grd-13 – GRounDhog (Hedgehog-like family) in Caenorhabditis elegans [Q7Z2A9]

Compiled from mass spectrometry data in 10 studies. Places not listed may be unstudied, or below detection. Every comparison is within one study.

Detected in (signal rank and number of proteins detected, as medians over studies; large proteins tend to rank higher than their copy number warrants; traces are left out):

  young adult  rank 670 of 4900 (1 study)
  whole organism  rank 1600 of 4100 (2 studies, 910 to 2200)
  dauer larva  rank 1400 of 3100 (1 study)
  L4 larva  rank 1100 of 1700 (1 study)
  whole animal  rank 2600 of 5200 (2 studies, 2500 to 2800)

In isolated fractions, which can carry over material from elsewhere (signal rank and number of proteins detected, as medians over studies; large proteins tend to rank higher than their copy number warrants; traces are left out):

  whole animal, insoluble fraction  rank 900 of 3900 (1 study)

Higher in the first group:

  ncl-1 RNAi vs control RNAi at adult day 2, in whole adult Caenorhabditis elegans worms fed E. coli HT115: 1.5-fold (n=5)

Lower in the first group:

  UV-B (60 mJ/cm2, 6 h) vs mock treatment, in whole L1 larvae of Caenorhabditis elegans (wild type N2): 1.7-fold (n=5)
  L3 larvae (exiting dauer) vs dauer larvae, in whole daf-2(e1370) mutant Caenorhabditis elegans larvae: quantified only in dauer (n=3)
  ufd-3 mutant vs wild type, in whole Caenorhabditis elegans worms: 2.6-fold (n=3)